== Streptococcus pneumoniae 3-oxoacyl-[acyl-carrier-protein] synthase 2 (fabF) [A0A0H2ZMK1] ==

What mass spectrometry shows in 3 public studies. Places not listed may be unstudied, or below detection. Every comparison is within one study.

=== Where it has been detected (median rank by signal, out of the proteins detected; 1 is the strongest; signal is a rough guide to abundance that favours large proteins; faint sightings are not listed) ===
cultured cells  no. 59 of 1200 (2 studies)

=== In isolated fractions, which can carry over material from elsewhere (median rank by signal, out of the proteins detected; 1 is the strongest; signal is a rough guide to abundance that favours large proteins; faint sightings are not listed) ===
cultured cells, extracellular vesicles  no. 200 of 660 (1 study)

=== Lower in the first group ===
SPD_0839 overexpression vs empty plasmid control [Streptococcus pneumoniae serotype 2 strain D39 cells]: 1.7× (n=3)